**Lactate utilization protein B (lutB), Bacillus subtilis**

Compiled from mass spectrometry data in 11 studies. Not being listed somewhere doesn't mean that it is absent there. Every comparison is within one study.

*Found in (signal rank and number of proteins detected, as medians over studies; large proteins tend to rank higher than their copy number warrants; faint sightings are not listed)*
cultured cells; no. 230 of 1700 (7 studies, 130 to 500)
spores; no. 480 of 1800 (1 study)
pellicle biofilm; no. 930 of 2500 (1 study)

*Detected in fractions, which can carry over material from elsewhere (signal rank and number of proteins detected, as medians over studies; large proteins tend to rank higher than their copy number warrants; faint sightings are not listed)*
cultured cells, cytosol; no. 190 of 930 (2 studies, 170 to 210)
cultured cells, soluble fraction; no. 340 of 1700 (1 study)

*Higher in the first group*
Bacillus subtilis PY79 wild-type cells; 3% ethanol (60 min) vs untreated: 2.3x (n=3)
Bacillus subtilis PY79 cells with clean deletion of rsbRA-rsbS and all other stressosome components; 3% ethanol (60 min) vs untreated, in stressosome deletion strain: 2.2x (n=3)
Bacillus subtilis PY79 cells with stop codons in rsbRA and rsbS and deletion of other stressosome components; 3% ethanol (60 min) vs untreated, in rsbRA/rsbS stop-codon strain: 2x (n=3)
Bacillus subtilis cultures grown in LB medium at 37 °C; 15 min at 54 °C vs before heat shock, wild type: 1.7x (n=3)
Bacillus subtilis cultures grown in LB medium at 37 °C; 30 min at 54 °C vs before heat shock, wild type: 2.1x (n=3)
Bacillus subtilis cultures grown in LB medium at 37 °C; 60 min at 54 °C vs before heat shock, wild type: 3.4x (n=3)
Bacillus subtilis cultures grown in LB medium at 37 °C; 30 min at 54 °C vs before heat shock, ymcA deletion: 2.6x (n=3)
Bacillus subtilis cultures grown in LB medium at 37 °C; 60 min at 54 °C vs before heat shock, ymcA deletion: 2.8x (n=3)
Bacillus subtilis 168 cells grown in LB; transition phase vs late exponential phase, ymcA deletion: 1.6x (n=4)

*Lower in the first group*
cytosolic proteins of Bacillus subtilis 168 trp+ grown in Belitsky minimal medium; 1 mM diamide for 1 h vs untreated control: 1.6x (n=3)
Bacillus subtilis cultures grown in LB medium at 37 °C; ymcA deletion vs wild type, before heat shock: 2.1x (n=3)
Bacillus subtilis cultures grown in LB medium at 37 °C; ymcA deletion vs wild type, 60 min after shift to 54 °C: 2.3x (n=3)
Bacillus subtilis 168 cells grown in LB; ymcA deletion vs wild type, late exponential phase: 2.4x (n=4)
Bacillus subtilis 168 cells grown in LB; ymcA deletion vs (p)ppGpp0 parent, late exponential phase: 3x (n=4)
pellicle biofilm of Bacillus subtilis NCIB 3610; 20 h vs 8 h of biofilm growth: 4.8x (n=3)
pellicle biofilm of Bacillus subtilis NCIB 3610; 32 h vs 8 h of biofilm growth: 3x (n=3)